Title: Negative-mode metabolites in pasture-finished versus grain-finished Black Angus beef

Ribeye muscle from Black Angus cattle finished by rotational grazing on Southern US pastures was compared with ribeye from cattle finished on a total mixed ration in a Midwest feedlot. This reversed-phase negative-ion panel covers free fatty acids, organic acids, lysophospholipids and aromatic amino acid derivatives. The two groups also differ in region and age at slaughter.

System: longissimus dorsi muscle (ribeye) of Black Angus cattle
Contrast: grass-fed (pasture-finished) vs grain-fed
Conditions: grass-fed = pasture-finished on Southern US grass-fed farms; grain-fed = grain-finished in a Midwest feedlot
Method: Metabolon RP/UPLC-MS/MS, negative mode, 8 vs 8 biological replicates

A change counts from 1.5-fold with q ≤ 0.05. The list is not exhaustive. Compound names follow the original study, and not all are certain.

Of 254 compounds tested, 8 were higher and 5 lower in “grass-fed” than in “grain-fed”.

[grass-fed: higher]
Molecule	Factor	Consistent replicates
3-Phosphoglyceric acid	16x	8/8
FA 18:3	5.5x	8/8
4-Ethylphenyl sulfate	4.8x	8/8
LPE 17:0 (tentative)	2.9x	8/8
NADHX (tentative)	2.6x	8/8
FA 15:0	2.6x	8/8
Nonadecanoic acid	2.6x	8/8
LPE 18:0 (tentative)	2.4x	8/8

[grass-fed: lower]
Name	Factor	Consistent replicates
Tryptophylglycine	4.9x	8/8
N-Formylphenylalanine	3.9x	8/8
Isoleucylglycine	3.8x	8/8
3-(4-Hydroxyphenyl)lactic acid	2.8x	8/8
Indolelactic acid	2.3x	8/8

Free alpha-linolenic acid (FA 18:3) is higher in pasture-finished beef, along with the odd-chain fatty acid FA 15:0, which is typically linked to rumen microbial activity. The 15.7-fold rise in 3-phosphoglyceric acid may partly reflect differences in post-mortem glycolysis or sample handling between sources. Lower indolelactic and 4-hydroxyphenyllactic acids point to differences in aromatic amino acid breakdown products.